I79_019739 (Stress-induced-phosphoprotein 1), Cricetulus griseus [G3I877]

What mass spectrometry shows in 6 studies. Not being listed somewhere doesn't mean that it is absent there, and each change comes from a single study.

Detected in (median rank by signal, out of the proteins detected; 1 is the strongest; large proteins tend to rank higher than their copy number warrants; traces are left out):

  CHO-K1 cells [rank 110 of 4400 (3 studies, 81 to 190)]
  CHO-K1GS cells [rank 120 of 4700 (1 study)]
  V79 cells [rank 180 of 2200 (1 study)]

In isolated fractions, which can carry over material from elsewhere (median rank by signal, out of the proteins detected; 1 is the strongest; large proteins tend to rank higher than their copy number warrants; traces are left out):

  CHO cells, subcellular fractions pooled [rank 76 of 4600 (1 study)]
  CHO cells, culture medium [rank 200 of 1400 (1 study)]